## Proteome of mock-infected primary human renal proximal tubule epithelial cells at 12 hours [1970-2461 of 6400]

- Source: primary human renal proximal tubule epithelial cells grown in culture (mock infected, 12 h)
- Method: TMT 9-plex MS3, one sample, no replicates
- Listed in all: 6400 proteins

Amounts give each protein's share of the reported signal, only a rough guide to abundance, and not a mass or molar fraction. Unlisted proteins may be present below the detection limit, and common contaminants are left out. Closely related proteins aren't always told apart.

gene	accession	share (ppm)
TMED4	Q7Z7H5	120
UTP20	O75691	120
COX6C	P09669	120
PSMB1	P20618	120
REXO2	Q9Y3B8	120
SNX29	Q8TEQ0	110
SEC24B	O95487	110
FKBP15	Q5T1M5	110
TM9SF2	Q99805	110
GALK1	P51570	110
ANK3	Q12955	110
CAPZA1	P52907	110
TP53I3	Q53FA7	110
SLC25A11	Q02978	110
WASH2P	Q6VEQ5	110
PITPNB	P48739	110
HERC2	O95714	110
PPP6R3	Q5H9R7	110
TMED2	Q15363	110
CCDC43	Q86WV7	110
NACA	E9PAV3	110
CAMK2G	Q13555	110
ADPRS	Q9NX46	110
SPR	P35270	110
RIPK1	Q13546	110
LPCAT1	Q8NF37	110
MAN2A1	Q16706	110
GTF3C5	Q9Y5Q8	110
ARHGAP12	Q8IWW6	110
ATRN	O75882	110
STK38	Q15208	110
BOLA2	Q9H3K6	110
MAP3K7	O43318	110
IFT140	Q96RY7	110
VPS11	Q9H270	110
MICU2	Q8IYU8	110
MARCKSL1	P49006	110
RPL38	P63173	110
PAXBP1	Q9Y5B6	110
RFTN1	Q14699	110
WDR11	Q9BZH6	110
VPS13A	Q96RL7	110
PSMD5	Q16401	110
PTPN13	Q12923	110
ATAD3A	Q9NVI7	110
MTPAP	Q9NVV4	110
VCPIP1	Q96JH7	110
PPP1R12C	Q9BZL4	110
CDC27	P30260	110
HAVCR1	Q96D42	110
TBK1	Q9UHD2	110
UBAP2	Q5T6F2	110
TOLLIP	Q9H0E2	110
DPYD	Q12882	110
ITSN1	Q15811	110
DCBLD2	Q96PD2	110
BUB3	O43684	110
DYSF	O75923	110
VPS16	Q9H269	110
TXNDC17	Q9BRA2	110
LBR	Q14739	110
PMM2	O15305	110
ATG7	O95352	110
TBC1D5	Q92609	110
MRPL24	Q96A35	110
SYMPK	Q92797	110
IFT81	Q8WYA0	110
ICAM1	P05362	110
PSMB3	P49720	110
UBE2G1	P62253	110
HSBP1	O75506	110
RAB18	Q9NP72	110
YARS2	Q9Y2Z4	110
ARL3	P36405	110
PARN	O95453	110
MECP2	P51608	110
SACS	Q9NZJ4	110
HEATR1	Q9H583	110
NELFA	Q9H3P2	110
TDRD7	Q8NHU6	110
ARPC4	P59998	110
AP1M1	Q9BXS5	110
PRRC2A	P48634	110
NFXL1	Q6ZNB6	110
GTF3C4	Q9UKN8	110
RPRD2	Q5VT52	110
ACTR1B	P42025	110
PTMS	P20962	110
YME1L1	Q96TA2	110
DAP3	P51398	110
CTTNBP2NL	Q9P2B4	110
PCM1	Q15154	110
RPL22	P35268	110
PARP9	Q8IXQ6	110
NEFL	P07196	110
RBMS1	B4DN88	110
CORO7	P57737	110
PES1	O00541	110
SPON1	Q9HCB6	110
EPS8	Q12929	110
TACC1	O75410	110
DDX56	Q9NY93	110
TUBB2B	Q9BVA1	110
GABARAP	O95166	110
PPIL1	Q9Y3C6	110
TBL1XR1	Q9BZK7	110
ACSS3	Q9H6R3	110
OXA1L	J3KNA0	110
PSMA2	P25787	110
STT3A	P46977	110
IPO4	Q8TEX9	110
MT1G	P13640	110
NOP16	Q9Y3C1	110
FXR2	P51116	110
TTC9C	Q8N5M4	110
DPP9	Q86TI2	110
GALNT7	Q86SF2	110
NCALD	E5RGA9	110
KRR1	Q13601	110
EPG5	Q9HCE0	110
TASOR	Q9UK61	110
SELENBP1	Q13228	110
MESD	Q14696	110
ERI3	O43414	110
TBL2	Q9Y4P3	110
SNX4	O95219	110
PACS1	Q6VY07	110
PRKCA	P17252	110
TUBGCP3	Q96CW5	110
TKFC	Q3LXA3	110
ARHGAP5	Q13017	110
IL4I1	Q96RQ9	110
HNMT	P50135	110
ALDH1L1	O75891	110
SUPT6H	Q7KZ85	110
SF1	Q15637	110
TBC1D2	Q9BYX2	110
NCDN	Q9UBB6	110
COG3	Q96JB2	110
PRPS2	P11908	110
ANAPC1	Q9H1A4	110
SLIRP	Q9GZT3	110
HACD3	Q9P035	110
NAA50	Q9GZZ1	110
TANC1	Q9C0D5	110
SETX	Q7Z333	110
UCHL5	Q5LJA9	110
MYL3	P08590	100
EPHB2	P29323	100
HABP4	Q5JVS0	100
RAD23A	P54725	100
RSU1	Q15404	100
KPNA1	P52294	100
PWP2	Q15269	100
PAK3	O75914	100
NF1	P21359	100
PYCR1	P32322	100
ZC2HC1A	Q96GY0	100
CDK13	Q14004	100
APRT	P07741	100
NUP133	Q8WUM0	100
CRYM	Q14894	100
SDF2L1	Q9HCN8	100
CCDC50	Q8IVM0	100
FADS2	O95864	100
ANKLE2	Q86XL3	100
UBE4A	Q14139	100
MRPS15	P82914	100
NDUFA9	Q16795	100
SRSF5	Q13243	100
ATP7A	Q04656	100
GLTP	Q9NZD2	100
PANK4	Q9NVE7	100
SEC13	P55735	100
DNAJC19	Q96DA6	100
OCIAD1	Q9NX40	100
HECTD1	Q9ULT8	100
M6PR	P20645	100
POLB	P06746	100
MOB1B	Q7L9L4	100
ZHX2	Q9Y6X8	100
AKT2	P31751	100
ARF3	P61204	100
TGOLN2	O43493	100
NDUFB5	H0Y886	100
PALS2	Q9NZW5	100
MAP7D3	Q8IWC1	100
NDUFS6	O75380	100
POGLUT1	Q8NBL1	100
GNA12	Q03113	100
LSG1	Q9H089	100
TCEAL4	Q96EI5	100
EIF2AK4	Q9P2K8	100
WWC1	Q8IX03	100
LARS2	Q15031	100
YBX1	P67809	100
PPFIA1	Q13136	100
PRMT5	O14744	100
MSRA	Q9UJ68	100
TBCD	J3KR97	100
RIF1	Q5UIP0	100
ADD3	Q9UEY8	100
EHBP1	Q8NDI1	100
EIF2AK2	P19525	100
TIPRL	O75663	100
ATG5	Q9H1Y0	100
MRPS2	Q9Y399	100
PPP1R10	Q96QC0	100
PXDN	Q92626	100
GTF2F1	P35269	100
SLC38A1	F8VX04	100
LNPEP	Q9UIQ6	100
RBBP6	Q7Z6E9	100
DNAJC1	Q96KC8	100
MTHFD1L	Q6UB35	100
STK4	Q13043	100
COMMD4	Q9H0A8	100
CPSF7	Q8N684	100
WDR36	Q8NI36	100
SRGAP1	Q7Z6B7	100
NECAP2	Q9NVZ3	100
WDR70	Q9NW82	100
UBE2O	Q9C0C9	100
MRPL33	O75394	100
MTX1	Q13505	100
THOC1	Q96FV9	100
LEMD2	Q8NC56	100
GPKOW	Q92917	100
ZC3H13	Q5T200	100
NOTCH2	Q04721	100
STRIP1	Q5VSL9	100
BHMT	Q93088	100
OSBPL11	Q9BXB4	100
CISD2	Q8N5K1	100
RAB11FIP5	Q9BXF6	100
KIF13B	Q9NQT8	100
MED14	O60244	100
RRM1	P23921	100
NUDT12	Q9BQG2	100
AP3B2	Q13367	99
XPOT	O43592	99
CCDC91	Q7Z6B0	99
MTIF2	P46199	99
SLC4A7	Q9Y6M7	99
TIMM44	O43615	99
GCDH	Q92947	99
ECHDC1	Q9NTX5	99
GNAS	Q5JWF2	99
GCLM	P48507	99
LXN	Q9BS40	99
AKR1B10	O60218	99
ITGB5	P18084	99
EIPR1	A8MUM1	99
NHS	Q6T4R5	99
ZC3H14	Q6PJT7	99
SNAP29	O95721	99
NDUFA6	P56556	99
ACSS2	Q9NR19	99
APPL2	Q8NEU8	99
RALGAPA2	Q2PPJ7	98
TXLNG	Q9NUQ3	98
RNASET2	O00584	98
LAMP2	P13473	98
ATG12	C1IDX9	98
RAB11FIP1	Q6WKZ4	98
MLH1	P40692	98
TOMM5	F8W8Z9	98
GOLPH3	Q9H4A6	98
OCRL	Q01968	98
PPP1R18	Q6NYC8	98
PTBP3	O95758	98
ACOT9	Q9Y305	98
PPP3CA	Q08209	97
SRSF3	P84103	97
STAU2	Q9NUL3	97
PPIP5K2	O43314	97
SEC23B	Q15437	97
COG1	Q8WTW3	97
MAP7	Q14244	97
PSMG2	Q969U7	97
PBDC1	Q9BVG4	97
NDUFS7	O75251	97
GYG1	P46976	97
TGFBRAP1	Q8WUH2	97
BAG5	Q9UL15	97
ARGLU1	Q9NWB6	97
C11orf54	Q9H0W9	97
HNRNPH3	P31942	97
IDI1	Q13907	97
RIPK2	O43353	97
MRPL15	Q9P015	97
RNF214	Q8ND24	97
NUP85	Q9BW27	97
TTC1	Q99614	96
PAPOLA	P51003	96
IPO9	Q96P70	96
RIDA	P52758	96
SAMHD1	Q9Y3Z3	96
FOXK1	P85037	96
KIAA1671	Q9BY89	96
FIP1L1	Q6UN15	96
GM2A	P17900	96
NCK1	P16333	96
GTF3C1	Q12789	96
ACAD10	Q6JQN1	96
PSTPIP2	Q9H939	96
APOE	P02649	96
PHF3	Q92576	96
PCID2	Q5JVF3	96
ARHGAP17	Q68EM7	96
PRKRA	O75569	96
TIAL1	Q01085	96
RAB32	Q13637	96
PBRM1	Q86U86	96
TXNDC12	O95881	95
PCYT1A	C9JEJ2	95
RBBP4	Q09028	95
TNPO3	C9J7E5	95
TRIM38	O00635	95
PPIF	P30405	95
TAF15	Q92804	95
GORASP2	Q9H8Y8	95
EXOSC8	Q96B26	95
TTC27	Q6P3X3	95
SLC27A4	Q6P1M0	95
LIN7A	O14910	95
PPIE	Q9UNP9	95
RASAL1	O95294	95
DIS3	Q9Y2L1	95
DOCK9	Q9BZ29	95
CCDC9	Q9Y3X0	95
GCLC	P48506	95
ECHDC3	Q96DC8	94
ARHGAP35	Q9NRY4	94
NDUFB6	O95139	94
SNRPGP15	A8MWD9	94
ANKS1A	Q92625	94
CNOT3	O75175	94
NDUFA12	Q9UI09	94
EXOC7	Q9UPT5	94
AIP	O00170	94
MICALL1	Q8N3F8	94
EPB41	P11171	94
AP4E1	Q9UPM8	94
OTULIN	Q96BN8	94
OSBPL2	Q9H1P3	94
MAP2K3	P46734	94
ATP5ME	P56385	94
COMMD3-BMI1	R4GMX3	94
GNPAT	O15228	94
CCDC22	O60826	94
CYC1	P08574	94
ISCU	Q9H1K1	94
ARF4	P18085	94
POLR2E	P19388	94
EIF4EBP1	Q13541	94
CLCC1	Q96S66	94
RALA	P11233	94
BRD4	O60885	93
UQCRB	P14927	93
ADD1	P35611	93
MRPS16	Q9Y3D3	93
HLA-C	P10321	93
MOGS	Q13724	93
ATE1	O95260	93
STAM	Q92783	93
CBS	P35520	93
KIAA0319L	Q8IZA0	93
ARF6	P62330	93
IAH1	Q2TAA2	93
BYSL	Q13895	93
RABGEF1	Q9UJ41	93
UTP11	Q9Y3A2	93
FECH	P22830	93
AFTPH	Q6ULP2	92
PSPH	P78330	92
LACTB	P83111	92
RSF1	Q96T23	92
HS2ST1	Q7LGA3	92
RFC5	P40937	92
WDR75	Q8IWA0	92
HMGN5	P82970	92
CNBP	P62633	92
PSMA5	P28066	92
PLRG1	O43660	92
TBC1D17	Q9HA65	92
ERLEC1	Q96DZ1	92
RDH13	Q8NBN7	92
TRRAP	F2Z2U4	92
HSPB8	Q9UJY1	92
CTNNBL1	Q8WYA6	91
BAG2	O95816	91
MAP1S	Q66K74	91
ITGA2	P17301	91
GNAI3	P08754	91
TEX10	Q9NXF1	91
VPS26A	O75436	91
PLAU	P00749	91
MCM5	P33992	91
KDSR	Q06136	91
BRCC3	P46736	91
GSTZ1	G3V4T6	91
ATP6V1H	Q9UI12	91
MINK1	Q8N4C8	91
MRPL4	Q9BYD3	91
LRSAM1	Q6UWE0	91
NKRF	O15226	91
GPX8	Q8TED1	91
CSTF1	Q05048	90
PPP4R1	Q8TF05	90
NCLN	Q969V3	90
CTTNBP2	Q8WZ74	90
CRELD1	Q96HD1	90
PDCD10	Q9BUL8	90
PSME3	P61289	90
SMARCE1	Q969G3	90
GRSF1	Q12849	90
PFN2	G5E9Q6	90
GPX1	P07203	90
STX7	O15400	90
FGFR1	P11362	90
PPAT	Q06203	89
RAD23B	P54727	89
PLEKHA7	E9PKC0	89
OSGEP	Q9NPF4	89
ATP1B1	P05026	89
DHFR	P00374	89
SPP1	P10451	89
DIDO1	Q9BTC0	89
PELO	Q9BRX2	89
TMTC3	Q6ZXV5	89
HACL1	Q9UJ83	89
DNAJA3	Q96EY1	89
ABCA3	Q99758	89
CCAR1	Q8IX12	89
TMED5	Q9Y3A6	89
ELP3	Q9H9T3	89
HSPBP1	Q9NZL4	89
SLC9A1	P19634	88
MCU	Q8NE86	88
EXOC8	Q8IYI6	88
RRAGC	Q9HB90	88
PPP2R3A	Q06190	88
APBB1IP	Q7Z5R6	88
ARHGAP21	Q5T5U3	88
ZW10	O43264	88
SEH1L	Q96EE3	88
GSK3A	P49840	88
BRAP	Q7Z569	88
WDHD1	O75717	88
SMARCD2	Q92925	87
XRN1	Q8IZH2	87
PTGES3	Q15185	87
ANKRD17	O75179	87
SLC39A10	Q9ULF5	87
TNFSF10	P50591	87
SCAF11	Q99590	87
PCNP	Q8WW12	87
TBC1D10A	Q9BXI6	87
ADA	P00813	87
C8orf33	Q9H7E9	87
RHOT1	Q8IXI2	87
SAR1A	Q9NR31	87
GLYR1	Q49A26	87
CMAS	Q8NFW8	87
LTBR	P36941	87
MRPL51	Q4U2R6	87
NFKB2	Q00653	87
DLGAP4	Q9Y2H0	87
UQCRFS1	P47985	87
NEDD1	Q8NHV4	87
MTARC2	Q969Z3	87
NT5C	Q8TCD5	87
DDX31	Q9H8H2	87
GPD1L	Q8N335	87
NDUFAF4	Q9P032	87
NAGA	P17050	86
MPV17	P39210	86
ZNF330	Q9Y3S2	86
TPM4	P67936	86
ARAP1	Q96P48	86
MRPL44	Q9H9J2	86
CTSZ	Q9UBR2	86
SNW1	Q13573	86
COL4A2	P08572	86
CDC42BPA	Q5VT25	86
EIF3G	O75821	86
AGPAT2	O15120	86
VLDLR	P98155	86
DHRS11	Q6UWP2	86
NAP1L4	Q99733	86
EFHD2	Q96C19	86